Cer 18:1;O2/20:1

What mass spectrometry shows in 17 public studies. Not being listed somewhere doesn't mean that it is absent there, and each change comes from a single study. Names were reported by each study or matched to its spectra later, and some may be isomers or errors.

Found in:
blood plasma (Homo sapiens) [4 studies]
ear skin (Mus musculus) [2 studies]
liver (Mus musculus) [2 studies]
head (Drosophila melanogaster) [1 study]
dermal fibroblasts (Homo sapiens) [1 study]
esophagus (Homo sapiens) [1 study]
bone (Homo sapiens) [1 study]
blood serum (Mus musculus) [1 study]
liver tumor (Mus musculus) [1 study]
cortical neurons (Mus musculus) [1 study]
cerebral cortex (Mus musculus) [1 study]
CD4+ T cells (Mus musculus) [1 study]
feces (microbial community with Homo sapiens) [1 study]

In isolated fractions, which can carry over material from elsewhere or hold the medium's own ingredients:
SH-SY5Y cells, endolysosomes (Homo sapiens) [1 study]

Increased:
serum of adult male C57BL/6 mice; high-fat diet vs chow diet, both with plain water: 2.4× (n=11)
ear skin of mice at 8 weeks of age; Spade vs wild type at 8 weeks: 1.6× (n=4)
ear skin of mice at 10 weeks of age; Spade vs wild type at 10 weeks: 3.4× (n=3)

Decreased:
human dermal fibroblasts; GOLPH3 overexpression vs untreated: 1.8× (n=3)